carD, RNA polymerase-binding transcription factor CarD in Mycolicibacterium smegmatis

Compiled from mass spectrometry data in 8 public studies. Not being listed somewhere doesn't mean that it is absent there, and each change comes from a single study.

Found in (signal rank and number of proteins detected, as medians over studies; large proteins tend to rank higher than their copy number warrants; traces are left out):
- cultured cells | rank 350 of 2800 (7 studies, 160 to 790)

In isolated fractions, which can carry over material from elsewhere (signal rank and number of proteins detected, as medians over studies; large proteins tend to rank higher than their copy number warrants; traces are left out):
- cultured cells, soluble fraction | rank 380 of 1600 (1 study)

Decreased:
- heat shock 45 °C for 3 h vs 37 °C, wild type — Mycolicibacterium smegmatis MC2 155 cultures grown in 7H9 medium — 2-fold (n=3)